Pseudomonas aeruginosa PA14_06300, Putative acetyltransferase, GNAT family [A0A0H2ZLA2]

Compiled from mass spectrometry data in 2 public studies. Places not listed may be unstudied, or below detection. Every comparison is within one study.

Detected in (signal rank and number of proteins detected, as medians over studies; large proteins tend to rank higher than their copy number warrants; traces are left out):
pellicle biofilm  #930 of 1800 (1 study)
cultured cells  #1500 of 3300 (2 studies, 1000 to 2000)

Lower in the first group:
Pseudomonas aeruginosa UCBPP-PA14 cells in MOPS minimal medium | nutrient-replete growth vs 48 h nitrogen starvation | 7.5-fold (n=4)